# Gtf2h2 – General transcription factor IIH subunit 2, Rattus norvegicus

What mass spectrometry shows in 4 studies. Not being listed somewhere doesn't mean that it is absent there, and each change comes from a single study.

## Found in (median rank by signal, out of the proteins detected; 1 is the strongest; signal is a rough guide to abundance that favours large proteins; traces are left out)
• heart primordium — #4200 of 7200 (1 study)
• primitive heart tube — #4800 of 7100 (1 study)
• INS-1E cells — #5800 of 10000 (1 study)

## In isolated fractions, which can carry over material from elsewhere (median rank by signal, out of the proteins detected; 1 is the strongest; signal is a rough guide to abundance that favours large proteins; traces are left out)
• spermatids, manchette — #460 of 1700 (1 study)

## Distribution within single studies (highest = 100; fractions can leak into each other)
• fractions of INS-1E cells: nucleus 100, membranes 47, whole 30, cytoplasm 4

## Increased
• 3 days of differentiation vs undifferentiated myoblasts — membrane-enriched fraction of rat L6 myoblast cell line differentiated into myotubes — 1.4x (n=3)

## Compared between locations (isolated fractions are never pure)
• nucleus vs total lysate — Rattus norvegicus INS-1E cells — 3.2x higher (n=3)